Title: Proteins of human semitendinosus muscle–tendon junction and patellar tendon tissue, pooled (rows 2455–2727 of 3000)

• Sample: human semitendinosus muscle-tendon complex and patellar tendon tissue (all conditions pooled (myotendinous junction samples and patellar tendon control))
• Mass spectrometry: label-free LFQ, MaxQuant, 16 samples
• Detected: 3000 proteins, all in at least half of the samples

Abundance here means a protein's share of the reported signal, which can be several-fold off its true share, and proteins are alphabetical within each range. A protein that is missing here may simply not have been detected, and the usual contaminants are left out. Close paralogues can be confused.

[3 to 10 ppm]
gene,protein
AGFG1,Arf-GAP domain and FG repeat-containing protein 1
AGO3,Protein argonaute-3
AHCYL2,Adenosylhomocysteinase 3
AIDA,"Axin interactor, dorsalization-associated protein"
ALG9,"Alpha-1,2-mannosyltransferase ALG9"
API5,Apoptosis inhibitor 5
ARIH1,E3 ubiquitin-protein ligase ARIH1
AUH,"Methylglutaconyl-CoA hydratase, mitochondrial"
CCAR2,Cell cycle and apoptosis regulator protein 2
CNPY4,Protein canopy homolog 4
CNRIP1,CB1 cannabinoid receptor-interacting protein 1
COL2A1,Collagen alpha-1(II) chain
CTSZ,Cathepsin Z
DAP3,Small ribosomal subunit protein mS29
DEPTOR,DEP domain-containing mTOR-interacting protein
DHTKD1,2-oxoadipate dehydrogenase complex component E1
EIF3D,Eukaryotic translation initiation factor 3 subunit D
EPB41L1,Band 4.1-like protein 1
ERAP2,Endoplasmic reticulum aminopeptidase 2
F13B,Coagulation factor XIII B chain
FXN,"Frataxin, mitochondrial"
GFPT1,Glutamine--fructose-6-phosphate aminotransferase [isomerizing] 1
HDAC2,Histone deacetylase 2
HM13,Signal peptide peptidase
HSD17B8,(3R)-3-hydroxyacyl-CoA dehydrogenase
INF2,Inverted formin-2
ITGA2,Integrin alpha-2
LYPLA2,Acyl-protein thioesterase 2
MAN2C1,Alpha-mannosidase 2C1
MAP2K3,Dual specificity mitogen-activated protein kinase kinase 3
MAPK14,Mitogen-activated protein kinase 14
MELTF,Melanotransferrin
MRPL47,Large ribosomal subunit protein uL29m
MRPL48,Large ribosomal subunit protein mL48
MRPS34,Small ribosomal subunit protein mS34
MRPS35,Small ribosomal subunit protein mS35
MTM1,Myotubularin
NEK9,Serine/threonine-protein kinase Nek9
PBDC1,Protein PBDC1
PELO,Protein pelota homolog
PHYH,"Phytanoyl-CoA dioxygenase, peroxisomal"
PPP2R5A,Serine/threonine-protein phosphatase 2A 56 kDa regulatory subunit alpha isoform
PPP3R1,Calcineurin subunit B type 1
PTPN1,Tyrosine-protein phosphatase non-receptor type 1
RAB24,Ras-related protein Rab-24
RAB31,Ras-related protein Rab-31
RAB33B,Ras-related protein Rab-33B
RGMA,Repulsive guidance molecule A
RNF114,E3 ubiquitin-protein ligase RNF114
RPIA,Ribose-5-phosphate isomerase
RPL28,Large ribosomal subunit protein eL28
RRAGC,Ras-related GTP-binding protein C
SAFB,Scaffold attachment factor B1
SART3,"Spliceosome associated factor 3, U4/U6 recycling protein"
SCN1B,Sodium channel regulatory subunit beta-1
SCN4A,Sodium channel protein type 4 subunit alpha
SEC23IP,SEC23-interacting protein
SH3KBP1,SH3 domain-containing kinase-binding protein 1
SMIM12,Small integral membrane protein 12
SNRPB/SNRPN,Small nuclear ribonucleoprotein-associated proteins B and B'
SRSF11,Serine/arginine-rich splicing factor 11
SSRP1,FACT complex subunit SSRP1
STRN,Striatin
SYNE1,Nesprin-1
TAP1,Antigen peptide transporter 1
TGFBR3,Transforming growth factor beta receptor type 3
TMEM161A,Transmembrane protein 161A
TMEM245,Transmembrane protein 245
TUBG1/TUBG2,Tubulin gamma-1 chain
UBAP2L,Ubiquitin-associated protein 2-like
UBE2V2,Ubiquitin-conjugating enzyme E2 variant 2
UBXN1,UBX domain-containing protein 1
UBXN6,UBX domain-containing protein 6
USP15,Ubiquitin carboxyl-terminal hydrolase 15
VWA8,von Willebrand factor A domain-containing protein 8
WDR77,Methylosome protein WDR77
YAP1,Transcriptional coactivator YAP1

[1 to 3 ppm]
gene_name,description
AARSD1,Alanyl-tRNA editing protein Aarsd1
ABCA5,Cholesterol transporter ABCA5
ABHD12,Lysophosphatidylserine lipase ABHD12
ACADL,"Long-chain specific acyl-CoA dehydrogenase, mitochondrial"
ACAN,Aggrecan core protein
ACAT2,"Acetyl-CoA acetyltransferase, cytosolic"
ADAMTSL4,ADAMTS-like protein 4
AIF1,Allograft inflammatory factor 1
AIFM2,Ferroptosis suppressor protein 1
ANO10,Anoctamin-10
APOC2,Apolipoprotein C-II
ARGLU1,Arginine and glutamate-rich protein 1
ARMCX2,Armadillo repeat-containing X-linked protein 2
ARRB1,Beta-arrestin-1
ASL,Argininosuccinate lyase
ATP6V0A1,V-type proton ATPase 116 kDa subunit a 1
AXL,Tyrosine-protein kinase receptor UFO
B3GLCT,"Beta-1,3-glucosyltransferase"
BAG6,Large proline-rich protein BAG6
BRCC3,Lys-63-specific deubiquitinase BRCC36
BTF3L4,Transcription factor BTF3 homolog 4
BUB3,Mitotic checkpoint protein BUB3
C11orf68,UPF0696 protein C11orf68
C1orf21,Uncharacterized protein C1orf21
C6orf136,Uncharacterized protein C6orf136
CADM1,Cell adhesion molecule 1
CAMK2B,Calcium/calmodulin-dependent protein kinase type II subunit beta
CBR3,Carbonyl reductase [NADPH] 3
CBR4,3-oxoacyl-[acyl-carrier-protein] reductase
CCDC22,Coiled-coil domain-containing protein 22
CCDC51,Mitochondrial potassium channel
CCDC6,Coiled-coil domain-containing protein 6
CD276,CD276 antigen
CD5L,CD5 antigen-like
CD74,HLA class II histocompatibility antigen gamma chain
CD93,Complement component C1q receptor
CDC42BPB,Serine/threonine-protein kinase MRCK beta
CDIPT,CDP-diacylglycerol--inositol 3-phosphatidyltransferase
CHDH,"Choline dehydrogenase, mitochondrial"
CHORDC1,Cysteine and histidine-rich domain-containing protein 1
CLPTM1,Putative lipid scramblase CLPTM1
CLPX,"ATP-dependent clpX-like chaperone, mitochondrial"
CLUH,Clustered mitochondria protein homolog
CMAS,N-acylneuraminate cytidylyltransferase
COA4,"Cytochrome c oxidase assembly factor 4 homolog, mitochondrial"
COL16A1,Collagen alpha-1(XVI) chain
COPS8,COP9 signalosome complex subunit 8
CPT1A,"Carnitine O-palmitoyltransferase 1, liver isoform"
CRELD1,Protein disulfide isomerase CRELD1
CYP51A1,Lanosterol 14-alpha demethylase
CYRIA,CYFIP-related Rac1 interactor A
CYRIB,CYFIP-related Rac1 interactor B
DEK,Protein DEK
DHRS4,Dehydrogenase/reductase SDR family member 4
DHX15,ATP-dependent RNA helicase DHX15
DLG1,Disks large homolog 1
DNAJC7,DnaJ homolog subfamily C member 7
DNASE1L1,Deoxyribonuclease-1-like 1
DRG2,Developmentally-regulated GTP-binding protein 2
EFEMP1,EGF-containing fibulin-like extracellular matrix protein 1
EGFLAM,Pikachurin
EIF2B3,Translation initiation factor eIF2B subunit gamma
EPDR1,Mammalian ependymin-related protein 1
EPN1,Epsin-1
EPS15,Epidermal growth factor receptor substrate 15
ERGIC2,Endoplasmic reticulum-Golgi intermediate compartment protein 2
EXOC1,Exocyst complex component 1
FARP1,"FERM, ARHGEF and pleckstrin domain-containing protein 1"
GHITM,Growth hormone-inducible transmembrane protein
GIT2,ARF GTPase-activating protein GIT2
GLUL,Glutamine synthetase
GLYR1,Cytokine-like nuclear factor N-PAC
GMPS,GMP synthase [glutamine-hydrolyzing]
GOLGA2,Golgin subfamily A member 2
GPR107,Protein GPR107
GUSB,Beta-glucuronidase
HCLS1,Hematopoietic lineage cell-specific protein
HIGD1A,"HIG1 domain family member 1A, mitochondrial"
HLA-E,"HLA class I histocompatibility antigen, alpha chain E"
HMBS,Porphobilinogen deaminase
HMGN5,High mobility group nucleosome-binding domain-containing protein 5
HNMT,Histamine N-methyltransferase
HOMER1,Homer protein homolog 1
HSPH1,Heat shock protein 105 kDa
HYPK,Huntingtin-interacting protein K
IFIT1,Antiviral innate immune response effector IFIT1
ITGB3,Integrin beta-3
ITIH3,Inter-alpha-trypsin inhibitor heavy chain H3
JAM3,Junctional adhesion molecule C
JUP,Junction plakoglobin
KLHL31,Kelch-like protein 31
KYAT3,Kynurenine--oxoglutarate transaminase 3
LARS2,"Leucine--tRNA ligase, mitochondrial"
LCMT1,Leucine carboxyl methyltransferase 1
LEPR,Leptin receptor
LGMN,Legumain
LSM14A,Protein LSM14 homolog A
LYAR,Cell growth-regulating nucleolar protein
MRPL1,Large ribosomal subunit protein uL1m
MRPL37,Large ribosomal subunit protein mL37
MRPL40,Large ribosomal subunit protein mL40
MRPS11,Small ribosomal subunit protein uS11m
MRPS18B,Small ribosomal subunit protein mS40
MRPS2,Small ribosomal subunit protein uS2m
MRPS28,Small ribosomal subunit protein bS1m
MRPS31,Small ribosomal subunit protein mS31
MRPS5,Small ribosomal subunit protein uS5m
MRPS6,Small ribosomal subunit protein bS6m
MRPS9,Small ribosomal subunit protein uS9m
MTCH1,Mitochondrial carrier homolog 1
MTOR,Serine/threonine-protein kinase mTOR
MXRA8,Matrix remodeling-associated protein 8
NAA15,"N-alpha-acetyltransferase 15, NatA auxiliary subunit"
NBAS,NBAS subunit of NRZ tethering complex
NENF,Neudesin
NFIA,Nuclear factor 1 A-type
NFIB,Nuclear factor 1
NIT1,Deaminated glutathione amidase
NMNAT3,Nicotinamide/nicotinic acid mononucleotide adenylyltransferase 3
NPEPL1,Probable aminopeptidase NPEPL1
NRBP1,Nuclear receptor-binding protein
NSDHL,"Sterol-4-alpha-carboxylate 3-dehydrogenase, decarboxylating"
NT5DC3,5'-nucleotidase domain-containing protein 3
NUCKS1,Nuclear ubiquitous casein and cyclin-dependent kinase substrate 1
NUDT19,Acyl-coenzyme A diphosphatase NUDT19
NXN,Nucleoredoxin
OSBPL1A,Oxysterol-binding protein-related protein 1
OXSM,"3-oxoacyl-[acyl-carrier-protein] synthase, mitochondrial"
PI4K2A,Phosphatidylinositol 4-kinase type 2-alpha
PIGT,GPI-anchor transamidase component PIGT
PIP4K2B,Phosphatidylinositol 5-phosphate 4-kinase type-2 beta
PLCD3,"1-phosphatidylinositol 4,5-bisphosphate phosphodiesterase delta-3"
PLXNA1,Plexin-A1
PNPLA6,Patatin-like phospholipase domain-containing protein 6
POFUT2,GDP-fucose protein O-fucosyltransferase 2
PPP1CA/PPP1CC,Serine/threonine-protein phosphatase PP1-alpha catalytic subunit
PRPF6,Pre-mRNA-processing factor 6
PRPSAP1,Phosphoribosyl pyrophosphate synthase-associated protein 1
PSMD5,26S proteasome non-ATPase regulatory subunit 5
PSMF1,Proteasome inhibitor PI31 subunit
PTDSS2,Phosphatidylserine synthase 2
PTPN23,Tyrosine-protein phosphatase non-receptor type 23
PTPRC,Receptor-type tyrosine-protein phosphatase C
PUDP,Pseudouridine-5'-phosphatase
PUF60,Poly(U)-binding-splicing factor PUF60
QSOX1,Sulfhydryl oxidase 1
RAB32,Ras-related protein Rab-32
RAB9A,Ras-related protein Rab-9A
RAE1,mRNA export factor RAE1
RBM39,RNA-binding protein 39
REEP3,Receptor expression-enhancing protein 3
RGN,Regucalcin
RHOT1,Mitochondrial Rho GTPase 1
RHOT2,Mitochondrial Rho GTPase 2
SCFD1,Sec1 family domain-containing protein 1
SCO2,"Protein SCO2 homolog, mitochondrial"
SCRN3,Secernin-3
SEC13,Protein SEC13 homolog
SEC24B,Protein transport protein Sec24B
SELENOT,Thioredoxin reductase-like selenoprotein T
SFRP2,Secreted frizzled-related protein 2
SIRPB1/SIRPA,Signal-regulatory protein beta-1 isoform 3
SIRT2,NAD-dependent protein deacetylase sirtuin-2
SMS,Spermine synthase
SPART,Spartin
SPRYD4,SPRY domain-containing protein 4
STAB1,Stabilin-1
STAT1,Signal transducer and activator of transcription 1-alpha/beta
STEAP3,Metalloreductase STEAP3
STING1,Stimulator of interferon genes protein
STX18,Syntaxin-18
TBXAS1,Thromboxane-A synthase
TCAP,Telethonin
TIMMDC1,"Complex I assembly factor TIMMDC1, mitochondrial"
TKFC,Triokinase/FMN cyclase
TMED5,Transmembrane emp24 domain-containing protein 5
TMEM33,Transmembrane protein 33
TMLHE,"Trimethyllysine dioxygenase, mitochondrial"
TMTC3,Protein O-mannosyl-transferase TMTC3
TNFAIP2,Tumor necrosis factor alpha-induced protein 2
TNS2,Tensin-2
TOMM40,Mitochondrial import receptor subunit TOM40 homolog
TOMM40L,Mitochondrial import receptor subunit TOM40B
TPPP,Tubulin polymerization-promoting protein
TRIM47,E3 ubiquitin-protein ligase TRIM47
TTC1,Tetratricopeptide repeat protein 1
UBE2G1,Ubiquitin-conjugating enzyme E2 G1
UQCC1,Ubiquinol-cytochrome c reductase complex assembly factor 1
UQCC4,Ubiquinol-cytochrome c reductase complex assembly factor 4
VAMP5,Vesicle-associated membrane protein 5
VPS25,Vacuolar protein-sorting-associated protein 25
WASHC2C/WASHC2A,WASH complex subunit 2C
WFS1,Wolframin
YARS2,"Tyrosine--tRNA ligase, mitochondrial"
ZNF207,BUB3-interacting and GLEBS motif-containing protein ZNF207
ZNF512,Zinc finger protein 512